At3g10530 Transducin/WD40 repeat-like superfamily protein, Arabidopsis thaliana

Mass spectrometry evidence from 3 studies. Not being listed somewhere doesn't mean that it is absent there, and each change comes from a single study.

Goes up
  Arabidopsis thaliana suspension cell cultures | phosphate vs phosphate-starved | 4.6× (n=4)
  Arabidopsis thaliana suspension cell cultures | phosphite vs phosphate-starved | 2.6× (n=4)
  Arabidopsis thaliana suspension cell cultures | phosphate vs phosphite | 1.7× (n=4)
  Arabidopsis thaliana Col-0 plants | nitrogen starvation vs control with nitrogen | 2.3× (n=4)

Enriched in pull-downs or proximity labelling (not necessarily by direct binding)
  streptavidin pull-downs from 7-day-old Arabidopsis thaliana seedlings expressing TurboID-Venus-ROP6 vs streptavidin pull-downs from 7-day-old Arabidopsis thaliana seedlings expressing TurboID-YFP | TurboID-ROP6 pull-down vs TurboID-YFP alone, both IAA-treated | 3.2× (n=3)